# LOC100145245 protein (niban2) in Xenopus tropicalis

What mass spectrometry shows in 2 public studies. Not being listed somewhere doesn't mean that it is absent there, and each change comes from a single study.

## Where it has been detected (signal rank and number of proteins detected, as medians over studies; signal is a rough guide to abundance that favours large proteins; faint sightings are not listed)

* toe tip with claw [#440 of 2100 (1 study)]
* toe tip [#620 of 2300 (1 study)]
* back skin [#770 of 2100 (1 study)]

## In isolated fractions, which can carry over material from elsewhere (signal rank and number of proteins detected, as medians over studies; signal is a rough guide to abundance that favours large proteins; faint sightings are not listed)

* skin, stratum corneum [#130 of 1200 (1 study)]

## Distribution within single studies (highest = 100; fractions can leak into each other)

* toe tip with claw 100, toe tip 51, back skin 40

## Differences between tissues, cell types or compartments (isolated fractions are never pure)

* Xenopus tropicalis | clawed inner toe tips vs back skin | 2.5× higher (n=3)